**Drosophila melanogaster Mvd, Diphosphomevalonate decarboxylase**

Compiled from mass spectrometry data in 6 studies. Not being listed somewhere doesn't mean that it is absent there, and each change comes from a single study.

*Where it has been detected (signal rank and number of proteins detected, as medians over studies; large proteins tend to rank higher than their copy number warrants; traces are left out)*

• prepupa [#2700 of 6900 (1 study)]
• head [#2900 of 5800 (2 studies, 2600 to 3200)]
• larva [#3200 of 5100 (2 studies, 2800 to 3500)]
• testis [#3700 of 5700 (1 study)]

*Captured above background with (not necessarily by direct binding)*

• anti-dCoREST pull-downs from nuclear extracts of Drosophila melanogaster S2 cells | anti-dCoREST pull-down vs IgG control | quantified only in anti-dCoREST (n=4)